# UROS (Uroporphyrinogen-III synthase) in Sus scrofa [A0A286ZT98]

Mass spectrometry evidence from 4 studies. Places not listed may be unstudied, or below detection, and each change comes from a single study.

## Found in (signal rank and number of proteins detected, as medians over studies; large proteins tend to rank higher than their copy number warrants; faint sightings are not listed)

- skeletal muscle [rank 1600 of 3000 (1 study)]
- pancreas [rank 2800 of 6500 (2 studies, 2700 to 3000)]
- liver [rank 3400 of 5600 (1 study)]

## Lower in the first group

- Duchenne muscular dystrophy model (DMD exon 52 deletion) vs wild type, in skeletal muscle (tibialis cranialis) of 3.5-month-old pigs: 2.2x (n=3)